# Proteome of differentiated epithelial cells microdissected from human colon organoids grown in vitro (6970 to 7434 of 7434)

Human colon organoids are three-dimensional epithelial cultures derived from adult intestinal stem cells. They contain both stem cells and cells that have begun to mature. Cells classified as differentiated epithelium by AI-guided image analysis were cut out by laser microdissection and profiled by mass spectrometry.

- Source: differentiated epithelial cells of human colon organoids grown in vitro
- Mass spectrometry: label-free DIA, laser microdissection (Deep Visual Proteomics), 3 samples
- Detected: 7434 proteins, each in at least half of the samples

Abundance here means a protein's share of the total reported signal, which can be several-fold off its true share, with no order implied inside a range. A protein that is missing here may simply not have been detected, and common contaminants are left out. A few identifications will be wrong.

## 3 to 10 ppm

| gene | name |
| --- | --- |
| ABCA13 | ATP-binding cassette sub-family A member 13 |
| ABHD17C | Alpha/beta hydrolase domain-containing protein 17C |
| ABL2 | Tyrosine-protein kinase ABL2 |
| ACBD6 | Acyl-CoA-binding domain-containing protein 6 |
| ADAM8 | Disintegrin and metalloproteinase domain-containing protein 8 |
| ADRA2A | Alpha-2A adrenergic receptor |
| AFAP1L2 | Actin filament-associated protein 1-like 2 |
| AGO3 | Protein argonaute-3 |
| ALDH1A3 | Retinaldehyde dehydrogenase 3 |
| ALG3 | Dol-P-Man:Man(5)GlcNAc(2)-PP-Dol alpha-1,3-mannosyltransferase |
| ALKBH1 | Nucleic acid dioxygenase ALKBH1 |
| ALKBH3 | Alpha-ketoglutarate-dependent dioxygenase alkB homolog 3 |
| ALMS1 | Centrosome-associated protein ALMS1 |
| AMPD3 | AMP deaminase 3 |
| ANAPC15 | Anaphase-promoting complex subunit 15 |
| ANG | Angiogenin |
| ANKRD10 | Ankyrin repeat domain-containing protein 10 |
| ANKRD16 | Ankyrin repeat domain-containing protein 16 |
| ANO1 | Anoctamin-1 |
| AP4B1 | AP-4 complex subunit beta-1 |
| AP5Z1 | AP-5 complex subunit zeta-1 |
| APLF | Aprataxin and PNK-like factor |
| ARHGAP30 | Rho GTPase-activating protein 30 |
| ARHGEF10 | Rho guanine nucleotide exchange factor 10 |
| ARNT | Aryl hydrocarbon receptor nuclear translocator |
| ARRB2 | Beta-arrestin-2 |
| ASF1B | Histone chaperone ASF1B |
| ASXL2 | Putative Polycomb group protein ASXL2 |
| ATAD3B | ATPase family AAA domain-containing protein 3B |
| ATAT1 | Alpha-tubulin N-acetyltransferase 1 |
| ATG13 | Autophagy-related protein 13 |
| ATG2A | Autophagy-related protein 2 homolog A |
| ATP12A | Potassium-transporting ATPase alpha chain 2 |
| B4GALT7 | Beta-1,4-galactosyltransferase 7 |
| BCAM | Basal cell adhesion molecule |
| BEND3 | BEN domain-containing protein 3 |
| BICRA | BRD4-interacting chromatin-remodeling complex-associated protein |
| BMP4 | Bone morphogenetic protein 4 |
| BNIP5 | Protein BNIP5 |
| BRAF | Serine/threonine-protein kinase B-raf |
| BTBD8 | BTB/POZ domain-containing protein 8 |
| BTNL3 | Butyrophilin-like protein 3 |
| C15orf40 | UPF0235 protein C15orf40 |
| C1orf174 | UPF0688 protein C1orf174 |
| C1orf21 | Uncharacterized protein C1orf21 |
| C1RL | Complement C1r subcomponent-like protein |
| C3orf38 | Uncharacterized protein C3orf38 |
| C6orf136 | Uncharacterized protein C6orf136 |
| C9orf152 | Uncharacterized protein C9orf152 |
| CACTIN | Splicing factor Cactin |
| CASC3 | Protein CASC3 |
| CASP2 | Caspase-2 |
| CBX2 | Chromobox protein homolog 2 |
| CCDC126 | Coiled-coil domain-containing protein 126 |
| CCNA2 | Cyclin-A2 |
| CCSER2 | Serine-rich coiled-coil domain-containing protein 2 |
| CDAN1 | Codanin-1 |
| CDC20 | Cell division cycle protein 20 homolog |
| CDC42EP2 | Cdc42 effector protein 2 |
| CDC45 | Cell division control protein 45 homolog |
| CDCA2 | Cell division cycle-associated protein 2 |
| CDCA8 | Borealin |
| CEP120 | Centrosomal protein of 120 kDa |
| CETN3 | Centrin-3 |
| CFAP97 | Cilia- and flagella-associated protein 97 |
| CHAF1A | Chromatin assembly factor 1 subunit A |
| CHD7 | Chromodomain-helicase-DNA-binding protein 7 |
| CHN2 | Beta-chimaerin |
| CIR1 | Corepressor interacting with RBPJ 1 |
| CIZ1 | Cip1-interacting zinc finger protein |
| CKAP2 | Cytoskeleton-associated protein 2 |
| CLCN7 | H(+)/Cl(-) exchange transporter 7 |
| CLDN1 | Claudin-1 |
| CNKSR1 | Connector enhancer of kinase suppressor of ras 1 |
| COL7A1 | Collagen alpha-1(VII) chain |
| COX11 | Cytochrome c oxidase assembly protein COX11, mitochondrial |
| COX17 | Cytochrome c oxidase copper chaperone |
| COX18 | Cytochrome c oxidase assembly protein COX18, mitochondrial |
| CSF1R | Macrophage colony-stimulating factor 1 receptor |
| CSMD1 | CUB and sushi domain-containing protein 1 |
| CSNK1G1 | Casein kinase I isoform gamma-1 |
| CTIF | CBP80/20-dependent translation initiation factor |
| CYB561 | Transmembrane ascorbate-dependent reductase CYB561 |
| CYP4X1 | Cytochrome P450 4X1 |
| DAPK2 | Death-associated protein kinase 2 |
| DAPP1 | Dual adapter for phosphotyrosine and 3-phosphotyrosine and 3-phosphoinositide |
| DCAF6 | DDB1- and CUL4-associated factor 6 |
| DCBLD1 | Discoidin, CUB and LCCL domain-containing protein 1 |
| DCUN1D3 | DCN1-like protein 3 |
| DENND11 | DENN domain-containing protein 11 |
| DERL3 | Derlin-3 |
| DGKQ | Diacylglycerol kinase theta |
| DLGAP5 | Disks large-associated protein 5 |
| DOT1L | Histone-lysine N-methyltransferase, H3 lysine-79 specific |
| DPY19L3 | Protein C-mannosyl-transferase DPY19L3 |
| DROSHA | Ribonuclease 3 |
| DUOXA2 | Dual oxidase maturation factor 2 |
| EAPP | E2F-associated phosphoprotein |
| EEF1A2 | Elongation factor 1-alpha 2 |
| EHF | ETS homologous factor |
| ELF2 | ETS-related transcription factor Elf-2 |
| EMSY | BRCA2-interacting transcriptional repressor EMSY |
| ENPP1 | Ectonucleotide pyrophosphatase/phosphodiesterase family member 1 |
| ENTPD2 | Ectonucleoside triphosphate diphosphohydrolase 2 |
| ENTR1 | Endosome-associated-trafficking regulator 1 |
| EPDR1 | Mammalian ependymin-related protein 1 |
| ERICH1 | Glutamate-rich protein 1 |
| ERICH5 | Glutamate-rich protein 5 |
| ESAM | Endothelial cell-selective adhesion molecule |
| ESPN | Espin |
| ETS2 | Protein C-ets-2 |
| EVI5 | Ecotropic viral integration site 5 protein homolog |
| FAIM | Fas apoptotic inhibitory molecule 1 |
| FANCD2 | Fanconi anemia group D2 protein |
| FBXO2 | F-box only protein 2 |
| FEM1B | Protein fem-1 homolog B |
| FGD6 | FYVE, RhoGEF and PH domain-containing protein 6 |
| FKBP7 | Peptidyl-prolyl cis-trans isomerase FKBP7 |
| FLT4 | Vascular endothelial growth factor receptor 3 |
| FNDC3B | Fibronectin type III domain-containing protein 3B |
| FUT11 | GDP-fucose protein O-fucosyltransferase 4 |
| GAB2 | GRB2-associated-binding protein 2 |
| GAL | Galanin peptides |
| GDPGP1 | GDP-D-glucose phosphorylase 1 |
| GLIPR2 | Golgi-associated plant pathogenesis-related protein 1 |
| GPATCH2 | G patch domain-containing protein 2 |
| GPS2 | G protein pathway suppressor 2 |
| GRAMD2B | GRAM domain-containing protein 2B |
| GRK6 | G protein-coupled receptor kinase 6 |
| GTF2H4 | General transcription factor IIH subunit 4 |
| GXYLT1 | Glucoside xylosyltransferase 1 |
| HAUS2 | HAUS augmin-like complex subunit 2 |
| HAUS7 | HAUS augmin-like complex subunit 7 |
| HEMK2 | Methyltransferase HEMK2 |
| HIKESHI | Protein Hikeshi |
| HMBOX1 | Homeobox-containing protein 1 |
| HMGA2 | High mobility group protein HMGI-C |
| HMGN4 | High mobility group nucleosome-binding domain-containing protein 4 |
| HOMER3 | Homer protein homolog 3 |
| ICMT | Protein-S-isoprenylcysteine O-methyltransferase |
| IFIT5 | Interferon-induced protein with tetratricopeptide repeats 5 |
| IFRD1 | Interferon-related developmental regulator 1 |
| IFT20 | Intraflagellar transport protein 20 homolog |
| IFT88 | Intraflagellar transport protein 88 homolog |
| IKBKE | Inhibitor of nuclear factor kappa-B kinase subunit epsilon |
| ING5 | Inhibitor of growth protein 5 |
| IP6K1 | Inositol hexakisphosphate kinase 1 |
| IPMK | Inositol polyphosphate multikinase |
| IPO8 | Importin-8 |
| IRAG2 | Inositol 1,4,5-triphosphate receptor associated 2 |
| IRF8 | Interferon regulatory factor 8 |
| JADE2 | E3 ubiquitin-protein ligase Jade-2 |
| JMJD8 | JmjC domain-containing protein 8 |
| KDM5A | Lysine-specific demethylase 5A |
| KHDC4 | KH homology domain-containing protein 4 |
| KIF20B | Kinesin-like protein KIF20B |
| KLF13 | Krueppel-like factor 13 |
| KLK6 | Kallikrein-6 |
| KNL1 | Outer kinetochore KNL1 complex subunit KNL1 |
| LARP1B | La-related protein 1B |
| LIN9 | Protein lin-9 homolog |
| LIPA | Lysosomal acid lipase/cholesteryl ester hydrolase |
| LYSMD2 | LysM and putative peptidoglycan-binding domain-containing protein 2 |
| LZTS2 | Leucine zipper putative tumor suppressor 2 |
| MAML2 | Mastermind-like protein 2 |
| MANBAL | Protein MANBAL |
| MANEA | Glycoprotein endo-alpha-1,2-mannosidase |
| MAOB | Amine oxidase [flavin-containing] B |
| MAU2 | MAU2 chromatid cohesion factor homolog |
| MBIP | MAP3K12-binding inhibitory protein 1 |
| MBOAT2 | Membrane-bound glycerophospholipid O-acyltransferase 2 |
| MCAM | Cell surface glycoprotein MUC18 |
| MCF2L | Guanine nucleotide exchange factor DBS |
| MED27 | Mediator of RNA polymerase II transcription subunit 27 |
| MELTF | Melanotransferrin |
| METTL5 | rRNA N(6)-adenosine-methyltransferase METTL5 |
| MGA | MAX gene-associated protein |
| MGRN1 | E3 ubiquitin-protein ligase MGRN1 |
| MINDY3 | Ubiquitin carboxyl-terminal hydrolase MINDY-3 |
| MITD1 | MIT domain-containing protein 1 |
| MKLN1 | Muskelin |
| MLX | Max-like protein X |
| MNX1 | Motor neuron and pancreas homeobox protein 1 |
| MOB3B | MOB kinase activator 3B |
| MPLKIP | M-phase-specific PLK1-interacting protein |
| MSANTD2 | Myb/SANT-like DNA-binding domain-containing protein 2 |
| MSL2 | E3 ubiquitin-protein ligase MSL2 |
| MTERF3 | Transcription termination factor 3, mitochondrial |
| MXRA5 | Matrix-remodeling-associated protein 5 |
| NCOA4 | Nuclear receptor coactivator 4 |
| NCOA7 | Nuclear receptor coactivator 7 |
| NCR3LG1 | Natural cytotoxicity triggering receptor 3 ligand 1 |
| NDEL1 | Nuclear distribution protein nudE-like 1 |
| NDUFAF6 | NADH dehydrogenase (ubiquinone) complex I, assembly factor 6 |
| NFKBIE | NF-kappa-B inhibitor epsilon |
| NFYA | Nuclear transcription factor Y subunit alpha |
| NISCH | Nischarin |
| NRCAM | Neuronal cell adhesion molecule |
| NRIP1 | Nuclear receptor-interacting protein 1 |
| NSD1 | Histone-lysine N-methyltransferase, H3 lysine-36 specific |
| NUDT22 | Uridine diphosphate glucose pyrophosphatase NUDT22 |
| NUF2 | Kinetochore protein Nuf2 |
| NVL | Nuclear valosin-containing protein-like |
| NYNRIN | Protein NYNRIN |
| OFD1 | Centriole and centriolar satellite protein OFD1 |
| OGFOD2 | 2-oxoglutarate and iron-dependent oxygenase domain-containing protein 2 |
| OSBPL7 | Oxysterol-binding protein-related protein 7 |
| PANK1 | Pantothenate kinase 1 |
| PANK2 | Pantothenate kinase 2, mitochondrial |
| PARD3B | Partitioning defective 3 homolog B |
| PATZ1 | POZ-, AT hook-, and zinc finger-containing protein 1 |
| PBX1 | Pre-B-cell leukemia transcription factor 1 |
| PCDHGC3 | Protocadherin gamma-C3 |
| PCLAF | PCNA-associated factor |
| PCMTD2 | Protein-L-isoaspartate O-methyltransferase domain-containing protein 2 |
| PCSK1 | Neuroendocrine convertase 1 |
| PDCD2 | Programmed cell death protein 2 |
| PDE4D | 3',5'-cyclic-AMP phosphodiesterase 4D |
| PGS1 | CDP-diacylglycerol--glycerol-3-phosphate 3-phosphatidyltransferase, mitochondrial |
| PHF12 | PHD finger protein 12 |
| PIK3IP1 | Phosphoinositide-3-kinase-interacting protein 1 |
| PLA2G3 | Group 3 secretory phospholipase A2 |
| PLA2G4B | Cytosolic phospholipase A2 beta |
| PLEKHH3 | Pleckstrin homology domain-containing family H member 3 |
| PODXL | Podocalyxin |
| POGK | Pogo transposable element with KRAB domain |
| POLE | DNA polymerase epsilon catalytic subunit A |
| POLE4 | DNA polymerase epsilon subunit 4 |
| POLR3B | DNA-directed RNA polymerase III subunit RPC2 |
| POM121 | Nuclear envelope pore membrane protein POM 121 |
| PPDPF | Pancreatic progenitor cell differentiation and proliferation factor |
| PPM1H | Protein phosphatase 1H |
| PPP1R12B | Protein phosphatase 1 regulatory subunit 12B |
| PRB1 | Basic salivary proline-rich protein 1 |
| PRKAR2B | cAMP-dependent protein kinase type II-beta regulatory subunit |
| PRKG1 | cGMP-dependent protein kinase 1 |
| PRNP | Major prion protein |
| PROSER1 | Proline and serine-rich protein 1 |
| PROSER2 | Proline and serine-rich protein 2 |
| PRPF40B | Pre-mRNA-processing factor 40 homolog B |
| PSAPL1 | Proactivator polypeptide-like 1 |
| PTPN18 | Tyrosine-protein phosphatase non-receptor type 18 |
| PTPRD | Receptor-type tyrosine-protein phosphatase delta |
| PTPRS | Receptor-type tyrosine-protein phosphatase S |
| PUS3 | tRNA pseudouridine(38/39) synthase |
| QSER1 | Glutamine and serine-rich protein 1 |
| R3HCC1L | Coiled-coil domain-containing protein R3HCC1L |
| RAB28 | Ras-related protein Rab-28 |
| RAB39A | Ras-related protein Rab-39A |
| RAD17 | Cell cycle checkpoint protein RAD17 |
| RAD9A | Cell cycle checkpoint control protein RAD9A |
| RAF1 | RAF proto-oncogene serine/threonine-protein kinase |
| RAPGEF1 | Rap guanine nucleotide exchange factor 1 |
| RAPGEF2 | Rap guanine nucleotide exchange factor 2 |
| RB1CC1 | RB1-inducible coiled-coil protein 1 |
| RBMS1 | RNA-binding motif, single-stranded-interacting protein 1 |
| RBSN | Rabenosyn-5 |
| RCOR2 | REST corepressor 2 |
| RFXAP | Regulatory factor X-associated protein |
| RGS14 | Regulator of G-protein signaling 14 |
| RHBDF2 | Inactive rhomboid protein 2 |
| RIOK1 | Serine/threonine-protein kinase RIO1 |
| RMI2 | RecQ-mediated genome instability protein 2 |
| RNASE4 | Ribonuclease 4 |
| RNF10 | E3 ubiquitin-protein ligase RNF10 |
| RNF11 | RING finger protein 11 |
| RNF13 | E3 ubiquitin-protein ligase RNF13 |
| RNF168 | E3 ubiquitin-protein ligase RNF168 |
| ROR1 | Inactive tyrosine-protein kinase transmembrane receptor ROR1 |
| RPAP2 | Putative RNA polymerase II subunit B1 CTD phosphatase RPAP2 |
| RPS6KB2 | Ribosomal protein S6 kinase beta-2 |
| RRP36 | Ribosomal RNA processing protein 36 homolog |
| RUFY3 | Protein RUFY3 |
| SAPCD2 | Suppressor APC domain-containing protein 2 |
| SCAI | Protein SCAI |
| SCUBE2 | Signal peptide, CUB and EGF-like domain-containing protein 2 |
| SELENOM | Selenoprotein M |
| SELENON | Selenoprotein N |
| SEMA4C | Semaphorin-4C |
| SEMA4D | Semaphorin-4D |
| SETX | Probable helicase senataxin |
| SH2B3 | SH2B adapter protein 3 |
| SHB | SH2 domain-containing adapter protein B |
| SIRT1 | NAD-dependent protein deacetylase sirtuin-1 |
| SKA1 | SKA complex subunit 1 |
| SKAP2 | Src kinase-associated phosphoprotein 2 |
| SKP2 | S-phase kinase-associated protein 2 |
| SLC12A6 | Solute carrier family 12 member 6 |
| SLC12A8 | Solute carrier family 12 member 8 |
| SLC15A4 | Solute carrier family 15 member 4 |
| SLC25A35 | Solute carrier family 25 member 35 |
| SLC29A2 | Equilibrative nucleoside transporter 2 |
| SLC35A1 | CMP-sialic acid transporter |
| SLC38A5 | Sodium-coupled neutral amino acid transporter 5 |
| SLC4A2 | Anion exchange protein 2 |
| SLC51A | Organic solute transporter subunit alpha |
| SLC5A6 | Sodium-dependent multivitamin transporter |
| SLC6A6 | Sodium- and chloride-dependent taurine transporter |
| SMAD1 | Mothers against decapentaplegic homolog 1 |
| SMARCAD1 | SWI/SNF-related matrix-associated actin-dependent regulator of chromatin subfamily A containing DEAD/H box 1 |
| SMCR8 | Guanine nucleotide exchange protein SMCR8 |
| SMIM12 | Small integral membrane protein 12 |
| SNCG | Gamma-synuclein |
| SOS2 | Son of sevenless homolog 2 |
| SOWAHD | Ankyrin repeat domain-containing protein SOWAHD |
| SOX13 | Transcription factor SOX-13 |
| SPAG5 | Sperm-associated antigen 5 |
| SPATS2 | Spermatogenesis-associated serine-rich protein 2 |
| SPINK1 | Serine protease inhibitor Kazal-type 1 |
| SSBP3 | Single-stranded DNA-binding protein 3 |
| ST6GAL1 | Beta-galactoside alpha-2,6-sialyltransferase 1 |
| STARD13 | StAR-related lipid transfer protein 13 |
| STK17B | Serine/threonine-protein kinase 17B |
| STK32C | Serine/threonine-protein kinase 32C |
| STXBP4 | Syntaxin-binding protein 4 |
| STYK1 | Tyrosine-protein kinase STYK1 |
| SUPT7L | STAGA complex 65 subunit gamma |
| SVIP | Small VCP/p97-interacting protein |
| SYN2 | Synapsin-2 |
| TAB3 | TGF-beta-activated kinase 1 and MAP3K7-binding protein 3 |
| TADA1 | Transcriptional adapter 1 |
| TAF12 | Transcription initiation factor TFIID subunit 12 |
| TAF3 | Transcription initiation factor TFIID subunit 3 |
| TASOR2 | Protein TASOR 2 |
| TASP1 | Threonine aspartase 1 |
| TATDN3 | Deoxyribonuclease TATDN3 |
| TBC1D13 | TBC1 domain family member 13 |
| TBP | TATA-box-binding protein |
| TCAF1 | TRPM8 channel-associated factor 1 |
| TCF12 | Transcription factor 12 |
| TDRKH | Tudor and KH domain-containing protein |
| TFPT | TCF3 fusion partner |
| TIMELESS | Protein timeless homolog |
| TIMP3 | Metalloproteinase inhibitor 3 |
| TLK1 | Serine/threonine-protein kinase tousled-like 1 |
| TLR3 | Toll-like receptor 3 |
| TMEM14C | Transmembrane protein 14C |
| TMEM184A | Transmembrane protein 184A |
| TMEM186 | Transmembrane protein 186 |
| TMPPE | Transmembrane protein with metallophosphoesterase domain |
| TNRC6A | Trinucleotide repeat-containing gene 6A protein |
| TNS2 | Tensin-2 |
| TOPBP1 | DNA topoisomerase 2-binding protein 1 |
| TRAF3 | TNF receptor-associated factor 3 |
| TRAF3IP3 | TRAF3-interacting JNK-activating modulator |
| TRAK1 | Trafficking kinesin-binding protein 1 |
| TRMT61B | tRNA (adenine(58)-N(1))-methyltransferase, mitochondrial |
| TSC1 | Hamartin |
| TSC22D2 | TSC22 domain family protein 2 |
| TSEN2 | tRNA-splicing endonuclease subunit Sen2 |
| TTC22 | Tetratricopeptide repeat protein 22 |
| TTC33 | Tetratricopeptide repeat protein 33 |
| TTI2 | TELO2-interacting protein 2 |
| TWNK | Twinkle mtDNA helicase |
| TXNDC11 | Thioredoxin domain-containing protein 11 |
| TXNDC15 | Thioredoxin domain-containing protein 15 |
| UBE2J2 | Ubiquitin-conjugating enzyme E2 J2 |
| UBE3B | Ubiquitin-protein ligase E3B |
| UBN2 | Ubinuclein-2 |
| UBXN2A | UBX domain-containing protein 2A |
| UNC119 | Protein unc-119 homolog A |
| USP32 | Ubiquitin carboxyl-terminal hydrolase 32 |
| USP53 | Ubiquitin carboxyl-terminal hydrolase 53 |
| WASHC2C | WASH complex subunit 2C |
| WDR24 | GATOR2 complex protein WDR24 |
| WDR62 | WD repeat-containing protein 62 |
| WDR73 | Integrator complex assembly factor WDR73 |
| WDSUB1 | WD repeat, SAM and U-box domain-containing protein 1 |
| YAE1 | Protein YAE1 homolog |
| ZBED1 | E3 SUMO-protein ligase ZBED1 |
| ZBTB11 | Zinc finger and BTB domain-containing protein 11 |
| ZBTB8OS | Protein archease |
| ZCRB1 | Zinc finger CCHC-type and RNA-binding motif-containing protein 1 |
| ZFYVE27 | Protrudin |
| ZMYND11 | Zinc finger MYND domain-containing protein 11 |
| ZNF131 | Zinc finger protein 131 |
| ZNF219 | Zinc finger protein 219 |
| ZNF593 | Zinc finger protein 593 |
| ZNF644 | Zinc finger protein 644 |
| ZNFX1 | NFX1-type zinc finger-containing protein 1 |
| ZSWIM8 | Zinc finger SWIM domain-containing protein 8 |

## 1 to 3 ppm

| gene | protein |
| --- | --- |
| ABCA2 | ATP-binding cassette sub-family A member 2 |
| AFMID | Kynurenine formamidase |
| AKAP5 | A-kinase anchor protein 5 |
| AP5B1 | AP-5 complex subunit beta-1 |
| ATG4C | Cysteine protease ATG4C |
| BRD9 | Bromodomain-containing protein 9 |
| C11orf52 | Uncharacterized protein C11orf52 |
| C5orf24 | UPF0461 protein C5orf24 |
| C9orf72 | Guanine nucleotide exchange factor C9orf72 |
| CA6 | Carbonic anhydrase 6 |
| CCDC68 | Coiled-coil domain-containing protein 68 |
| CCDC71L | Coiled-coil domain-containing protein 71L |
| CCDC88A | Girdin |
| CEP41 | Centrosomal protein of 41 kDa |
| CEP57 | Centrosomal protein of 57 kDa |
| CFAP410 | Cilia- and flagella-associated protein 410 |
| CHPF2 | Chondroitin sulfate glucuronyltransferase |
| COPRS | Coordinator of PRMT5 and differentiation stimulator |
| CPEB4 | Cytoplasmic polyadenylation element-binding protein 4 |
| CR1 | Complement receptor type 1 |
| CUEDC2 | CUE domain-containing protein 2 |
| CUL9 | Cullin-9 |
| CYSRT1 | Cysteine-rich tail protein 1 |
| DIS3L | DIS3-like exonuclease 1 |
| DNAH10 | Dynein axonemal heavy chain 10 |
| DNM1 | Dynamin-1 |
| DQX1 | ATP-dependent RNA helicase homolog DQX1 |
| ERCC1 | DNA excision repair protein ERCC-1 |
| FKBP10 | Peptidyl-prolyl cis-trans isomerase FKBP10 |
| GSTT1 | Glutathione S-transferase theta-1 |
| GTF2H1 | General transcription factor IIH subunit 1 |
| HMGN3 | High mobility group nucleosome-binding domain-containing protein 3 |
| HOXA13 | Homeobox protein Hox-A13 |
| HOXB8 | Homeobox protein Hox-B8 |
| IFT56 | Intraflagellar transport protein 56 |
| JPH2 | Junctophilin-2 |
| KANSL1 | KAT8 regulatory NSL complex subunit 1 |
| L1RE1 | LINE-1 retrotransposable element ORF1 protein |
| LZTR1 | Leucine-zipper-like transcriptional regulator 1 |
| MEX3A | RNA-binding protein MEX3A |
| MYO10 | Unconventional myosin-X |
| MYRIP | Rab effector MyRIP |
| NOXA1 | NADPH oxidase activator 1 |
| PIAS1 | E3 SUMO-protein ligase PIAS1 |
| PLEKHM1 | Pleckstrin homology domain-containing family M member 1 |
| POLL | DNA polymerase lambda |
| PRB2 | Basic salivary proline-rich protein 2 |
| PREX1 | Phosphatidylinositol 3,4,5-trisphosphate-dependent Rac exchanger 1 protein |
| PRR12 | Proline-rich protein 12 |
| PRR14L | Protein PRR14L |
| RAB3A | Ras-related protein Rab-3A |
| RAPGEFL1 | Rap guanine nucleotide exchange factor-like 1 |
| RASAL2 | Ras GTPase-activating protein nGAP |
| RELB | Transcription factor RelB |
| RNASE2 | Non-secretory ribonuclease |
| RND3 | Rho-related GTP-binding protein RhoE |
| SECISBP2 | Selenocysteine insertion sequence-binding protein 2 |
| SEMA3C | Semaphorin-3C |
| SEMA3F | Semaphorin-3F |
| SEZ6L2 | Seizure 6-like protein 2 |
| SKI | Ski oncogene |
| SLC41A3 | Solute carrier family 41 member 3 |
| SPTA1 | Spectrin alpha chain, erythrocytic 1 |
| STAT5A | Signal transducer and activator of transcription 5A |
| STIM2 | Stromal interaction molecule 2 |
| TCEAL1 | Transcription elongation factor A protein-like 1 |
| TGFB1 | Transforming growth factor beta-1 proprotein |
| THEMIS2 | Protein THEMIS2 |
| TIPIN | TIMELESS-interacting protein |
| TMEM161A | Transmembrane protein 161A |
| TMOD1 | Tropomodulin-1 |
| TPH1 | Tryptophan 5-hydroxylase 1 |
| TRUB2 | Pseudouridylate synthase TRUB2, mitochondrial |
| TTK | Dual specificity protein kinase TTK |
| UBXN2B | UBX domain-containing protein 2B |
| VCPKMT | Protein N-lysine methyltransferase METTL21D |
| VMAC | Vimentin-type intermediate filament-associated coiled-coil protein |
| VPS54 | Vacuolar protein sorting-associated protein 54 |
| VWA5B2 | von Willebrand factor A domain-containing protein 5B2 |
| WRN | Bifunctional 3'-5' exonuclease/ATP-dependent helicase WRN |
| ZBTB14 | Zinc finger and BTB domain-containing protein 14 |
| ZFP36 | mRNA decay activator protein ZFP36 |
| ZNF330 | Zinc finger protein 330 |

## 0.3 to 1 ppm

| gene | protein name |
| --- | --- |
| RGPD5 | RANBP2-like and GRIP domain-containing protein 5/6 |